## KAT1, 3-ketoacyl-CoA thiolase 1, peroxisomal in Arabidopsis thaliana

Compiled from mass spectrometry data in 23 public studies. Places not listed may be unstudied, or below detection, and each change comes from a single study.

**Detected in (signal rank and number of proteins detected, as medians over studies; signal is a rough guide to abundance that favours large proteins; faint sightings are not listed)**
* rosette	#860 of 4600 (2 studies, 860 to 870)
* seedling	#1500 of 5600 (8 studies, middle half 1200 to 2100)
* shoot	#1500 of 6100 (2 studies, 1100 to 2000)
* cell suspension culture	#1400 of 4800 (1 study)
* root	#2100 of 7600 (3 studies, 1300 to 2900)
* leaf	#1500 of 3300 (2 studies, 1400 to 1700)
* mature pollen	#1800 of 3700 (1 study)
* whole plant	#3200 of 6500 (3 studies, 2800 to 5000)
* seed	#3600 of 7800 (1 study)

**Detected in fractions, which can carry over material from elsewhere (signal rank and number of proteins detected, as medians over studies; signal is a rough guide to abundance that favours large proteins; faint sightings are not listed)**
* seed, polysomes	#730 of 5300 (1 study)
* seed, monosomes	#960 of 6300 (1 study)

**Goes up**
* 150 mM NaCl for 2 days vs untreated, in Col-0 [seedlings of Arabidopsis thaliana Col-0]: 3.3-fold (n=3)
* carbon starvation vs control with carbon, in atg5 knockout [Arabidopsis thaliana plants]: 1.5-fold (n=4)
* carbon starvation vs control with carbon, in atg8 nine-gene mutant [Arabidopsis thaliana plants]: 1.9-fold (n=4)

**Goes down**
* phosphate vs phosphate-starved [Arabidopsis thaliana suspension cell cultures]: 2.7-fold (n=4)
* phosphite vs phosphate-starved [Arabidopsis thaliana suspension cell cultures]: 1.8-fold (n=4)
* lhy cca1 mutant vs wild type, both at 0 min twilight [rosettes of Arabidopsis thaliana Col-0 plants grown in 12 h light/12 h dark]: 2.9-fold (n=3)
* lhy cca1 mutant vs wild type, both at 15 min twilight [rosettes of Arabidopsis thaliana Col-0 plants grown in 12 h light/12 h dark]: 2.6-fold (n=4)
* lhy cca1 mutant vs wild type, both at 60 min twilight [rosettes of Arabidopsis thaliana Col-0 plants grown in 12 h light/12 h dark]: 3.4-fold (n=4)
* nitrogen starvation vs control with nitrogen [Arabidopsis thaliana Col-0 plants]: 6-fold (n=4)
* nitrogen starvation vs control with nitrogen, in atg5 knockout [Arabidopsis thaliana plants]: 4.7-fold (n=4)
* nitrogen starvation vs control with nitrogen, in atg7 knockout [Arabidopsis thaliana plants]: 22-fold (n=4)

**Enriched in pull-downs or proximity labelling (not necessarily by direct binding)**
* MTF BirA mitochondrial pull-down vs wild-type control pull-down [streptavidin pull-downs of mitochondria from Arabidopsis thaliana root cell cultures]: 2.9-fold (n=3)
* mRACE pull-down of MTF-labelled mitochondria vs wild-type negative control, root cultures [mRACE affinity purifications from Arabidopsis thaliana root cultures]: 3-fold (n=3)